## Lipid species in human B-cell lymphoma cell lines

Cell lines from B-cell lymphomas, excluding the subtypes classified separately, were grown without treatment. Lipids were extracted with isopropanol and measured by reversed-phase chromatography with targeted mass spectrometry in positive ion mode. Each sample is a distinct lymphoma cell line.

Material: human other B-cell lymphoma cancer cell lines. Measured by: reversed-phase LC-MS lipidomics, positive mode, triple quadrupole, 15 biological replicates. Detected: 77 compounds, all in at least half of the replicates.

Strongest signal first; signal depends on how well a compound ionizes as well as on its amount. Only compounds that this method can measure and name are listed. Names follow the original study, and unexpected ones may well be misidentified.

Rank	Metabolite	Found in
1	PC 34:1	15/15
2	PC 32:1	15/15
3	PC 36:2	15/15
4	SM 34:1;O2	15/15
5	PC 32:0	15/15
6	PC 34:2	15/15
7	PC 36:1	15/15
8	SM 40:1;O2	15/15
9	PC 36:4	15/15
10	PC 38:5	15/15
11	SM with a 22:1 acyl chain	14/15
12	SM with a 24:1 acyl chain	15/15
13	PC 38:4	15/15
14	PC 36:3	15/15
15	PC 38:6	15/15
16	PC 38:2	15/15
17	TG 52:2	15/15
18	SM 34:2;O2	15/15
19	TG 50:1	15/15
20	TG 52:1	14/15
21	PC 32:2	14/15
22	TG 54:2	14/15
23	LPC 18:0	15/15
24	LPC 20:3	12/15
25	TG 56:6	12/15
26	TG 56:5	13/15
27	TG 54:3	15/15
28	SM with a 14:0 acyl chain	15/15
29	TG 50:2	14/15
30	TG 54:4	14/15
31	LPC 16:0	15/15
32	TG 56:8	13/15
33	TG 52:3	15/15
34	TG 56:7	13/15
35	TG 48:1	15/15
36	TG 54:6	14/15
37	PC 40:6	15/15
38	TG 58:7	14/15
39	TG 54:5	13/15
40	TG 58:6	15/15
41	SM with a 18:1 acyl chain	15/15
42	TG 56:4	14/15
43	TG 48:0	13/15
44	SM with a 18:0 acyl chain	13/15
45	TG 52:5	12/15
46	TG 56:3	13/15
47	DG 34:2	15/15
48	TG 50:0	12/15
49	TG 52:4	14/15
50	LPE 18:0	15/15
51	SM with a 24:0 acyl chain	9/15
52	TG 58:8	12/15
53	TG 54:7	14/15
54	TG 54:1	12/15
55	LPC 20:4	13/15
56	TG 48:2	15/15
57	PC 34:3	9/15
58	DG 34:1	14/15
59	LPC 18:1	15/15
60	TG 50:3	14/15
61	DG 36:1	15/15
62	CE 18:1	15/15
63	LPE 22:6	15/15
64	TG 46:0	10/15
65	TG 56:2	12/15
66	TG 46:1	11/15
67	LPE 18:1	13/15
68	CE 20:4	13/15
69	LPE 16:0	13/15
70	CE 18:2	14/15
71	LPE 20:4	12/15
72	SM with a 18:2 acyl chain	12/15
73	DG 36:2	10/15
74	CE 16:1	12/15
75	CE 16:0	13/15
76	LPC 16:1	9/15
77	LPC 14:0	9/15

Phosphatidylcholines dominate, with PC 34:1, PC 32:1 and PC 36:2 on top, and saturated PC 32:0 ranks fairly high. Sphingomyelins, chiefly SM 34:1;O2 and SM 40:1;O2, come next. Triglycerides and cholesteryl esters, the stored neutral lipids, give much weaker signals.